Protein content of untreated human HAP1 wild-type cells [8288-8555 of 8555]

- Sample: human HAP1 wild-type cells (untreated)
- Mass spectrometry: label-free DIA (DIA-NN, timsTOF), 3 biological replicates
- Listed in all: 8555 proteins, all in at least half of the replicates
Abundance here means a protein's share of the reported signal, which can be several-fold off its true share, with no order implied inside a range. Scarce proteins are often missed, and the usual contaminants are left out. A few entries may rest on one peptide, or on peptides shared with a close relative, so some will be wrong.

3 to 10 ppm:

| gene name | accession | protein |
| --- | --- | --- |
| AGFG2 | O95081 | Arf-GAP domain and FG repeat-containing protein 2 |
| ANAPC13 | Q9BS18 | Anaphase-promoting complex subunit 13 |
| ARR3 | P36575 | Arrestin-C |
| AUTS2 | Q8WXX7 | Autism susceptibility gene 2 protein |
| BDP1 | A6H8Y1 | Transcription factor TFIIIB component B'' homolog |
| BICRAL | Q6AI39 | BRD4-interacting chromatin-remodeling complex-associated protein-like |
| BORCS8 | Q96FH0 | BLOC-1-related complex subunit 8 |
| BRI3 | O95415 | Membrane protein BRI3 |
| BTBD1 | Q9H0C5 | BTB/POZ domain-containing protein 1 |
| CADPS | Q9ULU8 | Calcium-dependent secretion activator 1 |
| CASZ1 | Q86V15 | Zinc finger protein castor homolog 1 |
| CCDC32 | Q9BV29 | Coiled-coil domain-containing protein 32 |
| CD302 | Q8IX05 | CD302 antigen |
| CDK19 | Q9BWU1 | Cyclin-dependent kinase 19 |
| CDS1 | Q92903 | Phosphatidate cytidylyltransferase 1 |
| CEP152 | O94986 | Centrosomal protein of 152 kDa |
| CEP63 | Q96MT8 | Centrosomal protein of 63 kDa |
| CERK | Q8TCT0 | Ceramide kinase |
| CHRDL1 | Q9BU40 | Chordin-like protein 1 |
| CNEP1R1 | Q8N9A8 | Nuclear envelope phosphatase-regulatory subunit 1 |
| CNST | Q6PJW8 | Consortin |
| CPEB1 | Q9BZB8 | Cytoplasmic polyadenylation element-binding protein 1 |
| CPEB4 | Q17RY0 | Cytoplasmic polyadenylation element-binding protein 4 |
| CRCP | O75575 | DNA-directed RNA polymerase III subunit RPC9 |
| CTBS | Q01459 | Di-N-acetylchitobiase |
| DNAJC25 | Q9H1X3 | DnaJ homolog subfamily C member 25 |
| DPAGT1 | Q9H3H5 | UDP-N-acetylglucosamine--dolichyl-phosphate N-acetylglucosaminephosphotransferase |
| E2F7 | Q96AV8 | Transcription factor E2F7 |
| E2F8 | A0AVK6 | Transcription factor E2F8 |
| EIF4E3 | Q8N5X7 | Eukaryotic translation initiation factor 4E type 3 |
| EMB | Q6PCB8 | Embigin |
| ESRRG | P62508 | Estrogen-related receptor gamma |
| ETV6 | P41212 | Transcription factor ETV6 |
| EURL | Q9NYK6 | Protein EURL homolog |
| F2R | P25116 | Proteinase-activated receptor 1 |
| FAM200C | Q8IZ13 | Protein FAM200C |
| FAM53B | Q14153 | Protein FAM53B |
| FAT4 | Q6V0I7 | Protocadherin Fat 4 |
| FLRT2 | O43155 | Leucine-rich repeat transmembrane protein FLRT2 |
| FMN2 | Q9NZ56 | Formin-2 |
| FUOM | A2VDF0 | Fucose mutarotase |
| FURIN | P09958 | Furin |
| GABPB1 | Q06547 | GA-binding protein subunit beta-1 |
| GABRB3 | P28472 | Gamma-aminobutyric acid receptor subunit beta-3 |
| GPBP1L1 | Q9HC44 | Vasculin-like protein 1 |
| HTRA1 | Q92743 | Serine protease HTRA1 |
| ICAM5 | Q9UMF0 | Intercellular adhesion molecule 5 |
| IFT20 | Q8IY31 | Intraflagellar transport protein 20 homolog |
| IPMK | Q8NFU5 | Inositol polyphosphate multikinase |
| IPPK | Q9H8X2 | Inositol-pentakisphosphate 2-kinase |
| ITGA1 | P56199 | Integrin alpha-1 |
| ITGA9 | Q13797 | Integrin alpha-9 |
| JAK2 | O60674 | Tyrosine-protein kinase JAK2 |
| KLF12 | Q9Y4X4 | Krueppel-like factor 12 |
| KMT2E | Q8IZD2 | Inactive histone-lysine N-methyltransferase 2E |
| LDLRAP1 | Q5SW96 | Low density lipoprotein receptor adapter protein 1 |
| LRP11 | Q86VZ4 | Low-density lipoprotein receptor-related protein 11 |
| LRP8 | Q14114 | Low-density lipoprotein receptor-related protein 8 |
| MATK | P42679 | Megakaryocyte-associated tyrosine-protein kinase |
| MED31 | Q9Y3C7 | Mediator of RNA polymerase II transcription subunit 31 |
| MFSD14A | Q96MC6 | Hippocampus abundant transcript 1 protein |
| MFSD14B | Q5SR56 | Hippocampus abundant transcript-like protein 1 |
| MICB | Q29980 | MHC class I polypeptide-related sequence B |
| MMP24OS | A0A0U1RRL7 | Protein MMP24OS |
| MSRB3 | Q8IXL7 | Methionine-R-sulfoxide reductase B3 |
| MTRF1 | O75570 | Peptide chain release factor 1, mitochondrial |
| NDFIP2 | Q9NV92 | NEDD4 family-interacting protein 2 |
| NHLRC3 | Q5JS37 | NHL repeat-containing protein 3 |
| NHS | Q6T4R5 | Actin remodeling regulator NHS |
| NKX2-2 | O95096 | Homeobox protein Nkx-2.2 |
| NR2F2 | P24468 | COUP transcription factor 2 |
| NUDT7 | P0C024 | Peroxisomal coenzyme A diphosphatase NUDT7 |
| NXT2 | Q9NPJ8 | NTF2-related export protein 2 |
| PARD6A | Q9NPB6 | Partitioning defective 6 homolog alpha |
| PGK2 | P07205 | Phosphoglycerate kinase 2 |
| PIDD1 | Q9HB75 | p53-induced death domain-containing protein 1 |
| PLXNC1 | O60486 | Plexin-C1 |
| PLXND1 | Q9Y4D7 | Plexin-D1 |
| PODXL2 | Q9NZ53 | Podocalyxin-like protein 2 |
| POLQ | O75417 | DNA polymerase theta |
| PRAMEF15/PRAMEF9 | P0DUQ1 | PRAME family member 15 |
| PROX1 | Q92786 | Prospero homeobox protein 1 |
| PRR5 | P85299 | Proline-rich protein 5 |
| RAB20 | Q9NX57 | Ras-related protein Rab-20 |
| REST | Q13127 | RE1-silencing transcription factor |
| REV1 | Q9UBZ9 | DNA repair protein REV1 |
| REXO5 | Q96IC2 | RNA exonuclease 5 |
| RHOBTB3 | O94955 | Rho-related BTB domain-containing protein 3 |
| RIMS4 | Q9H426 | Regulating synaptic membrane exocytosis protein 4 |
| RND2 | P52198 | Rho-related GTP-binding protein RhoN |
| RNF135 | Q8IUD6 | E3 ubiquitin-protein ligase RNF135 |
| ROGDI | Q9GZN7 | Protein rogdi homolog |
| RTKN | Q9BST9 | Rhotekin |
| RTN1 | Q16799 | Reticulon-1 |
| RUSC2 | Q8N2Y8 | AP-4 complex accessory subunit RUSC2 |
| SDHAF4 | Q5VUM1 | Succinate dehydrogenase assembly factor 4, mitochondrial |
| SEC14L2 | O76054 | SEC14-like protein 2 |
| SEMA6B | Q9H3T3 | Semaphorin-6B |
| SERPINI1 | Q99574 | Neuroserpin |
| SETD5 | Q9C0A6 | Histone-lysine N-methyltransferase SETD5 |
| SFMBT2 | Q5VUG0 | Scm-like with four MBT domains protein 2 |
| SLC25A26 | Q70HW3 | Mitochondrial S-adenosylmethionine carrier protein |
| SLC30A4 | O14863 | Probable proton-coupled zinc antiporter SLC30A4 |
| SLC41A3 | Q96GZ6 | Solute carrier family 41 member 3 |
| SLC4A11 | Q8NBS3 | Solute carrier family 4 member 11 |
| SLC9A1 | P19634 | Sodium/hydrogen exchanger 1 |
| SLFN5 | Q08AF3 | Schlafen family member 5 |
| SNRK | Q9NRH2 | SNF-related serine/threonine-protein kinase |
| SNX10 | Q9Y5X0 | Sorting nexin-10 |
| SOX7 | Q9BT81 | Transcription factor SOX-7 |
| SPPL3 | Q8TCT6 | Signal peptide peptidase-like 3 |
| SRD5A3 | Q9H8P0 | Polyprenal reductase |
| SSBP2 | P81877 | Single-stranded DNA-binding protein 2 |
| STRADB | Q9C0K7 | STE20-related kinase adapter protein beta |
| SYDE2 | Q5VT97 | Rho GTPase-activating protein SYDE2 |
| SYPL2 | Q5VXT5 | Synaptophysin-like protein 2 |
| TAFAZZIN | Q16635 | Tafazzin |
| TANK | Q92844 | TRAF family member-associated NF-kappa-B activator |
| TBC1D12 | O60347 | TBC1 domain family member 12 |
| TFEB | P19484 | Transcription factor EB |
| THBS2 | P35442 | Thrombospondin-2 |
| TOMM7 | Q9P0U1 | Mitochondrial import receptor subunit TOM7 homolog |
| TPCN1 | Q9ULQ1 | Two pore channel protein 1 |
| TRAF3IP2 | O43734 | E3 ubiquitin ligase TRAF3IP2 |
| TRIM68 | Q6AZZ1 | E3 ubiquitin-protein ligase TRIM68 |
| TRIM7 | Q9C029 | E3 ubiquitin-protein ligase TRIM7 |
| TSPAN7 | P41732 | Tetraspanin-7 |
| TSPO | P30536 | Translocator protein |
| TUSC1 | Q2TAM9 | Tumor suppressor candidate gene 1 protein |
| ZBTB14 | O43829 | Zinc finger and BTB domain-containing protein 14 |
| ZBTB20 | Q9HC78 | Zinc finger and BTB domain-containing protein 20 |
| ZBTB25 | P24278 | Zinc finger and BTB domain-containing protein 25 |
| ZDHHC4 | Q9NPG8 | Palmitoyltransferase ZDHHC4 |
| ZFHX2 | Q9C0A1 | Zinc finger homeobox protein 2 |
| ZFP30 | Q9Y2G7 | Zinc finger protein 30 homolog |
| ZMYM5 | Q9UJ78 | Zinc finger MYM-type protein 5 |
| ZNF189 | O75820 | Zinc finger protein 189 |
| ZNF273 | Q14593 | Zinc finger protein 273 |
| ZNF282 | Q9UDV7 | Zinc finger protein 282 |
| ZNF696 | Q9H7X3 | Zinc finger protein 696 |
| ZNF740 | Q8NDX6 | Zinc finger protein 740 |
| ZNF791 | Q3KP31 | Zinc finger protein 791 |
| ZNRF1 | Q8ND25 | E3 ubiquitin-protein ligase ZNRF1 |
| ZSCAN26 | Q16670 | Zinc finger and SCAN domain-containing protein 26 |
| ZSWIM9 | Q86XI8 | Uncharacterized protein ZSWIM9 |

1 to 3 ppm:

| gene | accession | protein |
| --- | --- | --- |
| ABTB2 | Q8N961 | Ankyrin repeat and BTB/POZ domain-containing protein 2 |
| ADAMTSL1 | Q8N6G6 | ADAMTS-like protein 1 |
| AKAP5 | P24588 | A-kinase anchor protein 5 |
| ANKRD9 | Q96BM1 | Ankyrin repeat domain-containing protein 9 |
| ARHGEF39 | Q8N4T4 | Rho guanine nucleotide exchange factor 39 |
| ARMC7 | Q9H6L4 | Armadillo repeat-containing protein 7 |
| ARRDC3 | Q96B67 | Arrestin domain-containing protein 3 |
| ASB13 | Q8WXK3 | Ankyrin repeat and SOCS box protein 13 |
| ATXN7 | O15265 | Ataxin-7 |
| BBS9 | Q3SYG4 | Protein PTHB1 |
| BCL11B | Q9C0K0 | B-cell lymphoma/leukemia 11B |
| BCL2 | P10415 | Apoptosis regulator Bcl-2 |
| C1orf226 | A1L170 | Uncharacterized protein C1orf226 |
| C1orf43 | Q9BWL3 | Protein C1orf43 |
| C2orf42 | Q9NWW7 | Uncharacterized protein C2orf42 |
| CCHCR1 | Q8TD31 | Coiled-coil alpha-helical rod protein 1 |
| CDC42BPG | Q6DT37 | Serine/threonine-protein kinase MRCK gamma |
| CDT1 | Q9H211 | DNA replication factor Cdt1 |
| CEP112 | Q8N8E3 | Centrosomal protein of 112 kDa |
| CEP170P1 | Q96L14 | Cep170-like protein |
| CITED1 | Q99966 | Cbp/p300-interacting transactivator 1 |
| COL5A2 | P05997 | Collagen alpha-2(V) chain |
| CPEB2 | Q7Z5Q1 | Cytoplasmic polyadenylation element-binding protein 2 |
| CPEB3 | Q8NE35 | Cytoplasmic polyadenylation element-binding protein 3 |
| DACT3 | Q96B18 | Dapper homolog 3 |
| DGCR6 | Q14129 | Protein DGCR6 |
| DNASE1L1 | P49184 | Deoxyribonuclease-1-like 1 |
| DTX2 | Q86UW9 | Probable E3 ubiquitin-protein ligase DTX2 |
| EGFR | P00533 | Epidermal growth factor receptor |
| ENOX2 | Q16206 | Ecto-NOX disulfide-thiol exchanger 2 |
| ENTREP3 | P81408 | Protein ENTREP3 |
| EVA1B | Q9NVM1 | Protein eva-1 homolog B |
| FAHD2B | Q6P2I3 | Oxaloacetate tautomerase FAHD2B, mitochondrial |
| FAM13A | O94988 | Protein FAM13A |
| FAM157A/FAM157B | C9JC47 | Putative protein FAM157A |
| FAM210B | Q96KR6 | Protein FAM210B, mitochondrial |
| FAM222B | Q8WU58 | Protein FAM222B |
| FASTK | Q14296 | Fas-activated serine/threonine kinase |
| FBXL17 | Q9UF56 | F-box/LRR-repeat protein 17 |
| FUNDC1 | Q8IVP5 | FUN14 domain-containing protein 1 |
| GABPB2 | Q8TAK5 | GA-binding protein subunit beta-2 |
| GNA12 | Q03113 | Guanine nucleotide-binding protein subunit alpha-12 |
| H2BK1 | A0A2R8Y619 | Histone H2B type 2-K1 |
| HEMK1 | Q9Y5R4 | MTRF1L release factor glutamine methyltransferase |
| INAFM2 | P0DMQ5 | Putative transmembrane protein INAFM2 |
| INPP1 | P49441 | Inositol polyphosphate 1-phosphatase |
| INTS6L | Q5JSJ4 | Integrator complex subunit 6-like |
| INTU | Q9ULD6 | Protein inturned |
| IQCJ-SCHIP1/SCHIP1 | B3KU38 | IQCJ-SCHIP1 readthrough transcript protein |
| KCNK1 | O00180 | Potassium channel subfamily K member 1 |
| KCTD7 | Q96MP8 | BTB/POZ domain-containing protein KCTD7 |
| KDM6B | O15054 | Lysine-specific demethylase 6B |
| KRBA1 | A5PL33 | Protein KRBA1 |
| LHPP | Q9H008 | Phospholysine phosphohistidine inorganic pyrophosphate phosphatase |
| LRFN4 | Q6PJG9 | Leucine-rich repeat and fibronectin type-III domain-containing protein 4 |
| MCM9 | Q9NXL9 | DNA helicase MCM9 |
| MFNG | O00587 | Beta-1,3-N-acetylglucosaminyltransferase manic fringe |
| MIB2 | Q96AX9 | E3 ubiquitin-protein ligase MIB2 |
| MMP15 | P51511 | Matrix metalloproteinase-15 |
| MRPL52 | Q86TS9 | Large ribosomal subunit protein mL52 |
| MYRIP | Q8NFW9 | Rab effector MyRIP |
| NFIA | Q12857 | Nuclear factor 1 A-type |
| NXPH4 | O95158 | Neurexophilin-4 |
| OTUD1 | Q5VV17 | OTU domain-containing protein 1 |
| OTULINL | Q9NUU6 | Inactive ubiquitin thioesterase OTULINL |
| PAQR7 | Q86WK9 | Membrane progestin receptor alpha |
| PGBD5 | Q8N414 | PiggyBac transposable element-derived protein 5 |
| PIPOX | Q9P0Z9 | Peroxisomal sarcosine oxidase |
| PLEKHB2 | Q96CS7 | Pleckstrin homology domain-containing family B member 2 |
| PREX1 | Q8TCU6 | Phosphatidylinositol 3,4,5-trisphosphate-dependent Rac exchanger 1 protein |
| PRRG1 | O14668 | Transmembrane gamma-carboxyglutamic acid protein 1 |
| PXMP4 | Q9Y6I8 | Peroxisomal membrane protein 4 |
| RBL2 | Q08999 | Retinoblastoma-like protein 2 |
| RBM24 | Q9BX46 | RNA-binding protein 24 |
| RGN | Q15493 | Regucalcin |
| RIN3 | Q8TB24 | Ras and Rab interactor 3 |
| SAYSD1 | Q9NPB0 | SAYSvFN domain-containing protein 1 |
| SENP8 | Q96LD8 | Sentrin-specific protease 8 |
| SFT2D1 | Q8WV19 | Vesicle transport protein SFT2A |
| SHQ1 | Q6PI26 | Protein SHQ1 homolog |
| SIPA1L2 | Q9P2F8 | Signal-induced proliferation-associated 1-like protein 2 |
| SLC12A6 | Q9UHW9 | Solute carrier family 12 member 6 |
| SLC19A2 | O60779 | Thiamine transporter 1 |
| SLC25A38 | Q96DW6 | Mitochondrial glycine transporter |
| SLC35A1 | P78382 | CMP-sialic acid transporter |
| SLC35D2 | Q76EJ3 | Nucleotide sugar transporter SLC35D2 |
| SLC36A4 | Q6YBV0 | Neutral amino acid uniporter 4 |
| SLC37A3 | Q8NCC5 | Sugar phosphate exchanger 3 |
| SLC44A2 | Q8IWA5 | Choline transporter-like protein 2 |
| SLX4IP | Q5VYV7 | Protein SLX4IP |
| SSH1 | Q8WYL5 | Protein phosphatase Slingshot homolog 1 |
| STARD5 | Q9NSY2 | StAR-related lipid transfer protein 5 |
| STYX | Q8WUJ0 | Serine/threonine/tyrosine-interacting protein |
| SUCO | Q9UBS9 | SUN domain-containing ossification factor |
| SUMO3 | P55854 | Small ubiquitin-related modifier 3 |
| TAF11 | Q15544 | Transcription initiation factor TFIID subunit 11 |
| TMEM178B | H3BS89 | Transmembrane protein 178B |
| TMEM59L | Q9UK28 | Transmembrane protein 59-like |
| TMEM87B | Q96K49 | Transmembrane protein 87B |
| TNRC6C | Q9HCJ0 | Trinucleotide repeat-containing gene 6C protein |
| TXNDC11 | Q6PKC3 | Thioredoxin domain-containing protein 11 |
| VASH1 | Q7L8A9 | Tubulinyl-Tyr carboxypeptidase 1 |
| ZDHHC8 | Q9ULC8 | Palmitoyltransferase ZDHHC8 |
| ZKSCAN4 | Q969J2 | Zinc finger protein with KRAB and SCAN domains 4 |
| ZMAT5 | Q9UDW3 | Zinc finger matrin-type protein 5 |
| ZNF197 | O14709 | Zinc finger protein 197 |
| ZNF250 | P15622 | Zinc finger protein 250 |
| ZNF335 | Q9H4Z2 | Zinc finger protein 335 |
| ZNF436 | Q9C0F3 | Zinc finger protein 436 |
| ZNF480 | Q8WV37 | Zinc finger protein 480 |
| ZNF764 | Q96H86 | Zinc finger protein 764 |
| ZNF775 | Q96BV0 | Zinc finger protein 775 |
| ZNF81 | P51508 | Zinc finger protein 81 |
| ZNG1F/ZNG1C/ZNG1E | Q4V339 | Zinc-regulated GTPase metalloprotein activator 1F |

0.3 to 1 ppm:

| gene | accession | protein name |
| --- | --- | --- |
| OGFOD2 | Q6N063 | 2-oxoglutarate and iron-dependent oxygenase domain-containing protein 2 |
| PPP1R14C | Q8TAE6 | Protein phosphatase 1 regulatory subunit 14C |
| RGS19 | P49795 | Regulator of G-protein signaling 19 |
| TNFRSF19 | Q9NS68 | Tumor necrosis factor receptor superfamily member 19 |
| TSPYL2 | Q9H2G4 | Testis-specific Y-encoded-like protein 2 |
| TULP4 | Q9NRJ4 | Tubby-related protein 4 |
| ZBTB44 | Q8NCP5 | Zinc finger and BTB domain-containing protein 44 |
| ZFPM1 | Q8IX07 | Zinc finger protein ZFPM1 |
| ZNF746 | Q6NUN9 | Zinc finger protein 746 |